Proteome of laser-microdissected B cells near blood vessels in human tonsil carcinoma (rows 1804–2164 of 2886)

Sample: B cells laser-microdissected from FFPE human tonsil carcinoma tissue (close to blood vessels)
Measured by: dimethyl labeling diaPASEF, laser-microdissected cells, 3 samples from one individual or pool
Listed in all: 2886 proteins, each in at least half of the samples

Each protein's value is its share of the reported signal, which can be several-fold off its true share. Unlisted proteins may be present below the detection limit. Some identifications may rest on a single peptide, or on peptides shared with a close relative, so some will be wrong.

Rank,Gene name,Protein,Amount (ppm),Detected in
1804,ATXN10,Ataxin-10,160,2/3
1805,SLFN11,Schlafen family member 11,160,3/3
1806,DHX30,ATP-dependent RNA helicase DHX30,160,3/3
1807,MRGBP,MRG/MORF4L-binding protein,160,2/3
1808,COLGALT1,Procollagen galactosyltransferase 1,160,2/3
1809,ADSS2,Adenylosuccinate synthetase isozyme 2,160,3/3
1810,EPB41L3,Band 4.1-like protein 3,150,3/3
1811,KIF2C,Kinesin-like protein KIF2C,150,3/3
1812,POLR2A,DNA-directed RNA polymerase II subunit RPB1,150,3/3
1813,DERL1,Derlin-1,150,2/3
1814,PYGL,"Glycogen phosphorylase, liver form",150,3/3
1815,NSUN5,28S rRNA (cytosine-C(5))-methyltransferase,150,3/3
1816,BICD2,Protein bicaudal D homolog 2,150,2/3
1817,SNX15,Sorting nexin-15,150,3/3
1818,DUSP3,Dual specificity protein phosphatase 3,150,3/3
1819,PANK2,"Pantothenate kinase 2, mitochondrial",150,3/3
1820,AFDN,Afadin,150,3/3
1821,ARPC2,Actin-related protein 2/3 complex subunit 2,150,3/3
1822,ABCB10,"ATP-binding cassette sub-family B member 10, mitochondrial",150,3/3
1823,UGGT1,UDP-glucose:glycoprotein glucosyltransferase 1,150,3/3
1824,FEN1,Flap endonuclease 1,150,3/3
1825,UBE3A,Ubiquitin-protein ligase E3A,150,3/3
1826,PPAT,Amidophosphoribosyltransferase,150,3/3
1827,PPP3CB,Serine/threonine-protein phosphatase 2B catalytic subunit beta isoform,150,3/3
1828,MYO1G,Unconventional myosin-Ig,150,3/3
1829,WNK1,Serine/threonine-protein kinase WNK1,150,3/3
1830,PRP4K,Serine/threonine-protein kinase PRP4 homolog,150,3/3
1831,SEC24A,Protein transport protein Sec24A,150,3/3
1832,ERP44,Endoplasmic reticulum resident protein 44,150,3/3
1833,TATDN1,Deoxyribonuclease TATDN1,150,2/3
1834,PLTP,Phospholipid transfer protein,150,3/3
1835,IPO9,Importin-9,150,2/3
1836,FIP1L1,Pre-mRNA 3'-end-processing factor FIP1,150,3/3
1837,GABPA,GA-binding protein alpha chain,150,3/3
1838,RPL38,Large ribosomal subunit protein eL38,150,3/3
1839,STAT3,Signal transducer and activator of transcription 3,150,3/3
1840,DCN,Decorin,150,3/3
1841,DDX54,ATP-dependent RNA helicase DDX54,150,3/3
1842,NEDD8,Ubiquitin-like protein NEDD8,150,3/3
1843,PTPN11,Tyrosine-protein phosphatase non-receptor type 11,150,3/3
1844,GATAD2A,Transcriptional repressor p66-alpha,150,3/3
1845,UNC45A,Protein unc-45 homolog A,150,3/3
1846,SQLE,Squalene monooxygenase,150,3/3
1847,METTL3,N(6)-adenosine-methyltransferase catalytic subunit METTL3,150,3/3
1848,SMARCA4,SWI/SNF-related matrix-associated actin-dependent regulator of chromatin subfamily A member 4,150,2/3
1849,ASS1,Argininosuccinate synthase,150,3/3
1850,EMC7,Endoplasmic reticulum membrane protein complex subunit 7,150,3/3
1851,HLA-DQA1,"HLA class II histocompatibility antigen, DQ alpha 1 chain",150,3/3
1852,ECHDC1,Ethylmalonyl-CoA decarboxylase,150,2/3
1853,KRT16,"Keratin, type I cytoskeletal 16",150,3/3
1854,CROCC,Rootletin,150,3/3
1855,ABCE1,ATP-binding cassette sub-family E member 1,150,3/3
1856,CLASP2,CLIP-associating protein 2,150,3/3
1857,ACSS1,"Acetyl-coenzyme A synthetase 2-like, mitochondrial",150,3/3
1858,QARS1,Glutamine--tRNA ligase,150,3/3
1859,SNX5,Sorting nexin-5,150,3/3
1860,LIPA,Lysosomal acid lipase/cholesteryl ester hydrolase,150,3/3
1861,POLR1C,DNA-directed RNA polymerases I and III subunit RPAC1,150,3/3
1862,SPTLC1,Serine palmitoyltransferase 1,150,3/3
1863,NADK2,"NAD kinase 2, mitochondrial",150,3/3
1864,ATG7,Ubiquitin-like modifier-activating enzyme ATG7,150,2/3
1865,PRPF39,Pre-mRNA-processing factor 39,150,2/3
1866,TRMT61A,tRNA (adenine(58)-N(1))-methyltransferase catalytic subunit TRMT61A,150,2/3
1867,FMR1,Fragile X messenger ribonucleoprotein 1,150,2/3
1868,FXR1,RNA-binding protein FXR1,150,3/3
1869,LIMA1,LIM domain and actin-binding protein 1,150,3/3
1870,GLRX,Glutaredoxin-1,150,3/3
1871,STRN3,Striatin-3,150,3/3
1872,ACOT7,Cytosolic acyl coenzyme A thioester hydrolase,150,3/3
1873,PKP4,Plakophilin-4,150,2/3
1874,PTCD3,Small ribosomal subunit protein mS39,150,3/3
1875,MAGED2,Melanoma-associated antigen D2,150,3/3
1876,MRPL16,Large ribosomal subunit protein uL16m,150,2/3
1877,ATP1B1,Sodium/potassium-transporting ATPase subunit beta-1,150,3/3
1878,AMPD2,AMP deaminase 2,150,3/3
1879,ITGAL,Integrin alpha-L,150,3/3
1880,INIP,SOSS complex subunit C,150,3/3
1881,CSTF3,Cleavage stimulation factor subunit 3,150,2/3
1882,ACBD3,Golgi resident protein GCP60,150,2/3
1883,PAF1,RNA polymerase II-associated factor 1 homolog,150,3/3
1884,ITGAM,Integrin alpha-M,150,3/3
1885,AP3M1,AP-3 complex subunit mu-1,150,3/3
1886,RALA,Ras-related protein Ral-A,150,3/3
1887,MRPL11,Large ribosomal subunit protein uL11m,150,3/3
1888,MCAM,Cell surface glycoprotein MUC18,150,3/3
1889,ABHD10,"Palmitoyl-protein thioesterase ABHD10, mitochondrial",150,3/3
1890,GTF3C4,General transcription factor 3C polypeptide 4,150,3/3
1891,ARMT1,Damage-control phosphatase ARMT1,150,3/3
1892,BROX,BRO1 domain-containing protein BROX,150,3/3
1893,C8orf82,UPF0598 protein C8orf82,150,3/3
1894,CPT1A,"Carnitine O-palmitoyltransferase 1, liver isoform",150,3/3
1895,TMED4,Transmembrane emp24 domain-containing protein 4,150,3/3
1896,SRSF6,Serine/arginine-rich splicing factor 6,140,2/3
1897,SKIC2,Superkiller complex protein 2,140,3/3
1898,DBT,"Lipoamide acyltransferase component of branched-chain alpha-keto acid dehydrogenase complex, mitochondrial",140,3/3
1899,BCAP31,B-cell receptor-associated protein 31,140,3/3
1900,ATAD2,ATPase family AAA domain-containing protein 2,140,3/3
1901,GEMIN4,Gem-associated protein 4,140,2/3
1902,PFDN6,Prefoldin subunit 6,140,3/3
1903,IPO5,Importin-5,140,3/3
1904,PAFAH1B3,Platelet-activating factor acetylhydrolase IB subunit alpha1,140,3/3
1905,ABHD12,Lysophosphatidylserine lipase ABHD12,140,3/3
1906,ATM,Serine-protein kinase ATM,140,3/3
1907,MYH2,Myosin-2,140,2/3
1908,CPSF7,Cleavage and polyadenylation specificity factor subunit 7,140,3/3
1909,HLTF,Helicase-like transcription factor,140,3/3
1910,VIPAS39,Spermatogenesis-defective protein 39 homolog,140,2/3
1911,MCM4,DNA replication licensing factor MCM4,140,3/3
1912,PRCP,Lysosomal Pro-X carboxypeptidase,140,2/3
1913,PMPCA,Mitochondrial-processing peptidase subunit alpha,140,3/3
1914,CYCS,Cytochrome c,140,2/3
1915,PDXDC1,Pyridoxal-dependent decarboxylase domain-containing protein 1,140,3/3
1916,GCN1,Stalled ribosome sensor GCN1,140,3/3
1917,EIF3M,Eukaryotic translation initiation factor 3 subunit M,140,3/3
1918,RPL30,Large ribosomal subunit protein eL30,140,2/3
1919,PITRM1,"Presequence protease, mitochondrial",140,3/3
1920,TP53BP1,TP53-binding protein 1,140,2/3
1921,RUFY1,RUN and FYVE domain-containing protein 1,140,3/3
1922,GTF3C5,General transcription factor 3C polypeptide 5,140,2/3
1923,FASN,Fatty acid synthase,140,3/3
1924,DPM3,Dolichol-phosphate mannosyltransferase subunit 3,140,2/3
1925,PIP4K2C,Phosphatidylinositol 5-phosphate 4-kinase type-2 gamma,140,2/3
1926,TNS1,Tensin-1,140,2/3
1927,GYG1,Glycogenin-1,140,3/3
1928,NAT10,RNA cytidine acetyltransferase,140,3/3
1929,LTBP4,Latent-transforming growth factor beta-binding protein 4,140,2/3
1930,LAMA3,Laminin subunit alpha-3,140,3/3
1931,MDP1,Magnesium-dependent phosphatase 1,140,3/3
1932,RNF40,E3 ubiquitin-protein ligase BRE1B,140,3/3
1933,ZC3H11A,Zinc finger CCCH domain-containing protein 11A,140,3/3
1934,STEAP3,Metalloreductase STEAP3,140,2/3
1935,TBL1XR1,F-box-like/WD repeat-containing protein TBL1XR1,140,2/3
1936,DOCK2,Dedicator of cytokinesis protein 2,140,3/3
1937,CDH3,Cadherin-3,140,2/3
1938,OPTN,Optineurin,140,3/3
1939,CSDE1,Cold shock domain-containing protein E1,140,2/3
1940,H2AC11/H2AC7/H2AC20/…,Histone H2A type 1,140,3/3
1941,GNL3,Guanine nucleotide-binding protein-like 3,140,3/3
1942,COPE,Coatomer subunit epsilon,140,3/3
1943,CRIP2,Cysteine-rich protein 2,140,3/3
1944,SON,Protein SON,140,3/3
1945,EIF2A,Eukaryotic translation initiation factor 2A,140,3/3
1946,RPL36,Large ribosomal subunit protein eL36,140,2/3
1947,NIBAN2,Protein Niban 2,140,3/3
1948,MYO18A,Unconventional myosin-XVIIIa,140,3/3
1949,TLE3,Transducin-like enhancer protein 3,140,3/3
1950,EIF3L,Eukaryotic translation initiation factor 3 subunit L,140,3/3
1951,PRKD2,Serine/threonine-protein kinase D2,140,2/3
1952,LETM1,Mitochondrial proton/calcium exchanger protein,140,3/3
1953,MCU,"Calcium uniporter protein, mitochondrial",140,3/3
1954,PSMD12,26S proteasome non-ATPase regulatory subunit 12,140,3/3
1955,TIMM44,Mitochondrial import inner membrane translocase subunit TIM44,140,3/3
1956,SERPINF1,Pigment epithelium-derived factor,140,3/3
1957,SNW1,SNW domain-containing protein 1,140,3/3
1958,ADD1,Alpha-adducin,140,3/3
1959,STRBP,Spermatid perinuclear RNA-binding protein,140,3/3
1960,PSMD5,26S proteasome non-ATPase regulatory subunit 5,140,3/3
1961,HUWE1,E3 ubiquitin-protein ligase HUWE1,140,3/3
1962,PNPLA6,Patatin-like phospholipase domain-containing protein 6,140,3/3
1963,RABGGTA,Geranylgeranyl transferase type-2 subunit alpha,140,3/3
1964,BOLA2,BolA-like protein 2,140,3/3
1965,RSL1D1,Ribosomal L1 domain-containing protein 1,140,3/3
1966,NDUFS8,"NADH dehydrogenase [ubiquinone] iron-sulfur protein 8, mitochondrial",140,2/3
1967,SRP68,Signal recognition particle subunit SRP68,140,3/3
1968,ASPH,Aspartyl/asparaginyl beta-hydroxylase,140,3/3
1969,SRPRA,Signal recognition particle receptor subunit alpha,140,3/3
1970,WASHC5,WASH complex subunit 5,140,3/3
1971,MYL3,Myosin light chain 3,140,3/3
1972,PROM2,Prominin-2,140,2/3
1973,ATP6AP1,V-type proton ATPase subunit S1,140,3/3
1974,ILK,Scaffold protein ILK,140,3/3
1975,EIF3J,Eukaryotic translation initiation factor 3 subunit J,140,3/3
1976,CSRP1,Cysteine and glycine-rich protein 1,140,2/3
1977,LARP7,La-related protein 7,140,2/3
1978,OASL,2'-5'-oligoadenylate synthase-like protein,140,2/3
1979,GET4,Golgi to ER traffic protein 4 homolog,140,3/3
1980,VPS53,Vacuolar protein sorting-associated protein 53 homolog,140,3/3
1981,RPS27L,Ribosomal protein eS27-like,140,3/3
1982,RAB4B,Ras-related protein Rab-4B,140,3/3
1983,IWS1,Protein IWS1 homolog,140,3/3
1984,GTF2B,Transcription initiation factor IIB,140,3/3
1985,ECPAS,Proteasome adapter and scaffold protein ECM29,140,3/3
1986,SERPINB8,Serpin B8,140,3/3
1987,PHIP,PH-interacting protein,140,3/3
1988,CHERP,Calcium homeostasis endoplasmic reticulum protein,140,3/3
1989,SUGT1,Protein SGT1 homolog,140,3/3
1990,PLXNA1,Plexin-A1,130,2/3
1991,DYNC1LI2,Cytoplasmic dynein 1 light intermediate chain 2,130,3/3
1992,ACAD9,"Complex I assembly factor ACAD9, mitochondrial",130,3/3
1993,RPL4,Large ribosomal subunit protein uL4,130,3/3
1994,NT5C2,Cytosolic purine 5'-nucleotidase,130,3/3
1995,MARK2,Serine/threonine-protein kinase MARK2,130,2/3
1996,STAG1,Cohesin subunit SA-1,130,3/3
1997,RBM3,RNA-binding protein 3,130,2/3
1998,ARFGEF2,Brefeldin A-inhibited guanine nucleotide-exchange protein 2,130,3/3
1999,RASAL3,RAS protein activator like-3,130,3/3
2000,ARSA,Arylsulfatase A,130,3/3
2001,DRG2,Developmentally-regulated GTP-binding protein 2,130,3/3
2002,STX12,Syntaxin-12,130,2/3
2003,RSRC2,Arginine/serine-rich coiled-coil protein 2,130,3/3
2004,WASHC4,WASH complex subunit 4,130,3/3
2005,MCM2,DNA replication licensing factor MCM2,130,3/3
2006,SMC2,Structural maintenance of chromosomes protein 2,130,3/3
2007,CUTC,Copper homeostasis protein cutC homolog,130,3/3
2008,CYP20A1,Cytochrome P450 20A1,130,3/3
2009,MAPK13,Mitogen-activated protein kinase 13,130,3/3
2010,PAK2,Serine/threonine-protein kinase PAK 2,130,3/3
2011,MACF1,"Microtubule-actin cross-linking factor 1, isoforms 1/2/3/4/5",130,3/3
2012,ERMP1,Endoplasmic reticulum metallopeptidase 1,130,3/3
2013,AP2B1,AP-2 complex subunit beta,130,3/3
2014,POR,NADPH--cytochrome P450 reductase,130,2/3
2015,XPC,DNA repair protein complementing XP-C cells,130,3/3
2016,ITGA6,Integrin alpha-6,130,3/3
2017,CYP1B1,Cytochrome P450 1B1,130,3/3
2018,OPA1,"Dynamin-like GTPase OPA1, mitochondrial",130,3/3
2019,HMGB2,High mobility group protein B2,130,3/3
2020,PPP5C,Serine/threonine-protein phosphatase 5,130,2/3
2021,NUDT16,U8 snoRNA-decapping enzyme,130,3/3
2022,ZW10,Centromere/kinetochore protein zw10 homolog,130,3/3
2023,DSCC1,Sister chromatid cohesion protein DCC1,130,3/3
2024,DDX18,ATP-dependent RNA helicase DDX18,130,3/3
2025,RBM10,RNA-binding protein 10,130,2/3
2026,USP7,Ubiquitin carboxyl-terminal hydrolase 7,130,3/3
2027,AVL9,Late secretory pathway protein AVL9 homolog,130,2/3
2028,MAP7,Ensconsin,130,2/3
2029,ARHGAP25,Rho GTPase-activating protein 25,130,3/3
2030,PARP14,Protein mono-ADP-ribosyltransferase PARP14,130,3/3
2031,HEBP2,Heme-binding protein 2,130,3/3
2032,TBC1D15,TBC1 domain family member 15,130,3/3
2033,XAB2,Pre-mRNA-splicing factor SYF1,130,3/3
2034,SUN2,SUN domain-containing protein 2,130,3/3
2035,BCLAF1,Bcl-2-associated transcription factor 1,130,3/3
2036,TJP2,Tight junction protein 2,130,2/3
2037,RTN4,Reticulon-4,130,3/3
2038,COL5A2,Collagen alpha-2(V) chain,130,2/3
2039,ABAT,"4-aminobutyrate aminotransferase, mitochondrial",130,3/3
2040,NOC2L,Nucleolar complex protein 2 homolog,130,3/3
2041,COG7,Conserved oligomeric Golgi complex subunit 7,130,2/3
2042,LRRC59,Leucine-rich repeat-containing protein 59,130,3/3
2043,TRIM26,Tripartite motif-containing protein 26,130,3/3
2044,CAVIN1,Caveolae-associated protein 1,130,3/3
2045,TBC1D9B,TBC1 domain family member 9B,130,3/3
2046,H1-5,Histone H1.5,130,3/3
2047,UBR4,E3 ubiquitin-protein ligase UBR4,130,3/3
2048,DDX6,Probable ATP-dependent RNA helicase DDX6,130,3/3
2049,CAVIN2,Caveolae-associated protein 2,130,3/3
2050,RAD50,DNA repair protein RAD50,130,3/3
2051,SLC1A4,Neutral amino acid transporter A,130,2/3
2052,RAVER1,Ribonucleoprotein PTB-binding 1,130,3/3
2053,TPD52,Tumor protein D52,130,3/3
2054,NOMO1,BOS complex subunit NOMO1,130,3/3
2055,MYBBP1A,Myb-binding protein 1A,130,3/3
2056,TECR,Very-long-chain enoyl-CoA reductase,130,2/3
2057,PRKAG1,5'-AMP-activated protein kinase subunit gamma-1,130,3/3
2058,CPSF2,Cleavage and polyadenylation specificity factor subunit 2,130,3/3
2059,PARP9,Protein mono-ADP-ribosyltransferase PARP9,130,3/3
2060,ITGAV,Integrin alpha-V,130,3/3
2061,ILVBL,2-hydroxyacyl-CoA lyase 2,130,2/3
2062,PLOD1,"Procollagen-lysine,2-oxoglutarate 5-dioxygenase 1",130,2/3
2063,RFTN1,Raftlin,130,3/3
2064,PACSIN2,Protein kinase C and casein kinase substrate in neurons protein 2,120,3/3
2065,RBM17,Splicing factor 45,120,3/3
2066,FTSJ3,pre-rRNA 2'-O-ribose RNA methyltransferase FTSJ3,120,3/3
2067,APIP,Methylthioribulose-1-phosphate dehydratase,120,2/3
2068,CUL2,Cullin-2,120,3/3
2069,NDUFS2,"NADH dehydrogenase [ubiquinone] iron-sulfur protein 2, mitochondrial",120,2/3
2070,AP2M1,AP-2 complex subunit mu,120,2/3
2071,GNB1,Guanine nucleotide-binding protein G(I)/G(S)/G(T) subunit beta-1,120,2/3
2072,POLR2C,DNA-directed RNA polymerase II subunit RPB3,120,3/3
2073,TMBIM6,Bax inhibitor 1,120,2/3
2074,UBXN7,UBX domain-containing protein 7,120,3/3
2075,PIR,Pirin,120,3/3
2076,PGAM1,Phosphoglycerate mutase 1,120,3/3
2077,PADI3,Protein-arginine deiminase type-3,120,2/3
2078,RIDA,2-iminobutanoate/2-iminopropanoate deaminase,120,2/3
2079,HIKESHI,Protein Hikeshi,120,3/3
2080,EHBP1L1,EH domain-binding protein 1-like protein 1,120,3/3
2081,ACTBL2,Beta-actin-like protein 2,120,2/3
2082,MAN2B1,Lysosomal alpha-mannosidase,120,3/3
2083,LPCAT4,Lysophospholipid acyltransferase LPCAT4,120,3/3
2084,MYO1B,Unconventional myosin-Ib,120,3/3
2085,OGN,Mimecan,120,3/3
2086,NDUFAF7,"Protein arginine methyltransferase NDUFAF7, mitochondrial",120,3/3
2087,TUBGCP2,Gamma-tubulin complex component 2,120,3/3
2088,NUP214,Nuclear pore complex protein Nup214,120,3/3
2089,DENND4B,DENN domain-containing protein 4B,120,3/3
2090,MAP3K6,Mitogen-activated protein kinase kinase kinase 6,120,2/3
2091,CKB,Creatine kinase B-type,120,2/3
2092,XPNPEP1,Xaa-Pro aminopeptidase 1,120,3/3
2093,ELP3,Elongator complex protein 3,120,2/3
2094,WDR18,WD repeat-containing protein 18,120,3/3
2095,ASH2L,Set1/Ash2 histone methyltransferase complex subunit ASH2,120,3/3
2096,SDR39U1,Epimerase family protein SDR39U1,120,3/3
2097,PRELP,Prolargin,120,3/3
2098,MRPS22,Small ribosomal subunit protein mS22,120,3/3
2099,ABCC1,Multidrug resistance-associated protein 1,120,3/3
2100,RAD23B,UV excision repair protein RAD23 homolog B,120,3/3
2101,MRPL38,Large ribosomal subunit protein mL38,120,3/3
2102,SLC25A1,"Tricarboxylate transport protein, mitochondrial",120,3/3
2103,HACD3,Very-long-chain (3R)-3-hydroxyacyl-CoA dehydratase 3,120,3/3
2104,C17orf75,Protein Njmu-R1,120,2/3
2105,SACM1L,Phosphatidylinositol-3-phosphatase SAC1,120,3/3
2106,ERC1,ELKS/Rab6-interacting/CAST family member 1,120,3/3
2107,NFYC,Nuclear transcription factor Y subunit gamma,120,3/3
2108,STRN,Striatin,120,2/3
2109,PSMG2,Proteasome assembly chaperone 2,120,3/3
2110,IDE,Insulin-degrading enzyme,120,3/3
2111,FOXRED1,FAD-dependent oxidoreductase domain-containing protein 1,120,2/3
2112,TIMM50,Mitochondrial import inner membrane translocase subunit TIM50,120,3/3
2113,EMC2,ER membrane protein complex subunit 2,120,2/3
2114,POFUT1,GDP-fucose protein O-fucosyltransferase 1,120,2/3
2115,MMS19,MMS19 nucleotide excision repair protein homolog,120,3/3
2116,CDC5L,Cell division cycle 5-like protein,120,3/3
2117,RNF20,E3 ubiquitin-protein ligase BRE1A,120,3/3
2118,OXSR1,Serine/threonine-protein kinase OSR1,120,3/3
2119,MYOM1,Myomesin-1,120,3/3
2120,FBXO22,F-box only protein 22,120,2/3
2121,IQGAP2,Ras GTPase-activating-like protein IQGAP2,120,3/3
2122,ADSL,Adenylosuccinate lyase,120,3/3
2123,CTTN,Src substrate cortactin,120,3/3
2124,WTAP,Pre-mRNA-splicing regulator WTAP,120,2/3
2125,TWF1,Twinfilin-1,120,3/3
2126,SYNRG,Synergin gamma,120,2/3
2127,CDK5,Cyclin-dependent kinase 5,120,3/3
2128,ZPR1,Zinc finger protein ZPR1,120,3/3
2129,CYFIP2,Cytoplasmic FMR1-interacting protein 2,120,3/3
2130,NASP,Nuclear autoantigenic sperm protein,120,3/3
2131,ACAT2,"Acetyl-CoA acetyltransferase, cytosolic",120,3/3
2132,PFDN5,Prefoldin subunit 5,120,3/3
2133,PTGR2,Prostaglandin reductase 2,120,2/3
2134,PMPCB,Mitochondrial-processing peptidase subunit beta,120,3/3
2135,UNC13D,Protein unc-13 homolog D,120,3/3
2136,SBF1,Myotubularin-related protein 5,120,3/3
2137,PLXNB2,Plexin-B2,120,3/3
2138,DIDO1,Death-inducer obliterator 1,120,3/3
2139,HMGB1,High mobility group protein B1,120,3/3
2140,COMT,Catechol O-methyltransferase,120,3/3
2141,ITGA2,Integrin alpha-2,120,3/3
2142,STAB1,Stabilin-1,120,3/3
2143,NUP107,Nuclear pore complex protein Nup107,120,3/3
2144,TIMM13,Mitochondrial import inner membrane translocase subunit Tim13,120,3/3
2145,TXNRD1,"Thioredoxin reductase 1, cytoplasmic",120,2/3
2146,MAPK14,Mitogen-activated protein kinase 14,120,3/3
2147,SMPD4,Sphingomyelin phosphodiesterase 4,120,2/3
2148,GHITM,Growth hormone-inducible transmembrane protein,120,2/3
2149,GLYR1,Cytokine-like nuclear factor N-PAC,120,3/3
2150,TCERG1,Transcription elongation regulator 1,120,3/3
2151,PBK,Lymphokine-activated killer T-cell-originated protein kinase,120,2/3
2152,COASY,Bifunctional coenzyme A synthase,120,3/3
2153,GCLC,Glutamate--cysteine ligase catalytic subunit,120,3/3
2154,NFATC2IP,NFATC2-interacting protein,120,3/3
2155,H1-1,Histone H1.1,120,3/3
2156,CD38,ADP-ribosyl cyclase/cyclic ADP-ribose hydrolase 1,120,2/3
2157,ARHGEF7,Rho guanine nucleotide exchange factor 7,120,3/3
2158,GTF2F2,General transcription factor IIF subunit 2,110,3/3
2159,PTMA,Prothymosin alpha,110,3/3
2160,PCNP,PEST proteolytic signal-containing nuclear protein,110,3/3
2161,MYCBP,c-Myc-binding protein,110,3/3
2162,TAP2,Antigen peptide transporter 2,110,3/3
2163,DOCK6,Dedicator of cytokinesis protein 6,110,3/3
2164,PITHD1,PITH domain-containing protein 1,110,2/3